== atp5mj, 6.8 kDa mitochondrial proteolipid-like, Danio rerio [B3DFK4] ==

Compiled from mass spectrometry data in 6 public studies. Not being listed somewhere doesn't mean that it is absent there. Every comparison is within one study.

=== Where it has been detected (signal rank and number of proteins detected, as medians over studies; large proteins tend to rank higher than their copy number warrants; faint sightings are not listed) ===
  heart [no. 270 of 1200 (1 study)]
  liver [no. 650 of 5200 (1 study)]
  embryo [no. 1800 of 3800 (1 study)]
  sperm [no. 2500 of 4700 (1 study)]
  PAC2 cells [no. 3100 of 6400 (1 study)]

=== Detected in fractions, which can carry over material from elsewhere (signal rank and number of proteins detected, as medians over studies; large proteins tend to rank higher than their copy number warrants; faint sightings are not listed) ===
  skeletal muscle, mitochondria [no. 110 of 1100 (1 study)]

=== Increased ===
  zebrafish PAC2 embryonic cell line cultured cells; day 14 (stationary phase) vs day 8 (exponential phase): 2-fold (n=4)